# dut (Deoxyuridine 5'-triphosphate nucleotidohydrolase) in Bacteroides thetaiotaomicron

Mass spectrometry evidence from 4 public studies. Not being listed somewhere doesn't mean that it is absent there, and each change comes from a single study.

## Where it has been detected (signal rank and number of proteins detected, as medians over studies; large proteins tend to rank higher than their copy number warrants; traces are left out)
  cultured cells: no. 660 of 1900 (3 studies, 330 to 790)

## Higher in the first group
  bamH deletion vs wild type [total membrane fraction of Bacteroides thetaiotaomicron VPI-5482 cultured anaerobically in rich medium]: 1.7x (n=3)

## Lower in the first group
  egg-white protein vs glucose as sole carbon source [Bacteroides thetaiotaomicron VPI-5482 cultures in minimal medium]: 4.6x (n=3)
  mucin vs glucose as sole carbon source [Bacteroides thetaiotaomicron VPI-5482 cultures in minimal medium]: 3x (n=3)
  soy protein vs glucose as sole carbon source [Bacteroides thetaiotaomicron VPI-5482 cultures in minimal medium]: 5.2x (n=3)